# Aminopyrimidine aminohydrolase (pet18) in Pseudomonas putida

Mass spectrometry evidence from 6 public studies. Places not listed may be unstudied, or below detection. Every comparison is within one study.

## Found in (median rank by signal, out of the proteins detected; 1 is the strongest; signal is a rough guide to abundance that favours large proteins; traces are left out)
- cultured cells | rank 960 of 1900 (6 studies, 680 to 1100)

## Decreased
- acetate-evolved clone vs parental strain, both grown in 100 mM acetate, in genome-reduced Pseudomonas putida KT2440 SEM1.4 cells grown on acetate minimal medium: 9.2-fold (n=4)
- gacA E197K and fabB L77P double mutant vs parental strain, both grown in 100 mM acetate, in genome-reduced Pseudomonas putida KT2440 SEM1.4 cells grown on acetate minimal medium: 3.6-fold (n=4)